== LOC100283325 (60S ribosomal protein L9), Zea mays ==

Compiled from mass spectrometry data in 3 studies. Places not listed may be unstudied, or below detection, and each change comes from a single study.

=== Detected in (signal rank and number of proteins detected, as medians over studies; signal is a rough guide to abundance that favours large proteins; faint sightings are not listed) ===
* root | rank 1600 of 5200 (1 study)

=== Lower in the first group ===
* mature embryo vs immature embryo — mature zygotic embryos of maize Tuxpeño VS-535 vs immature zygotic embryos of maize Tuxpeño VS-535 — 2.1× (n=3)
* water stress vs well-watered — leaves of drought-tolerant popcorn inbred line L71 (Zea mays var. everta) — quantified only in tolerant irrigated (n=3)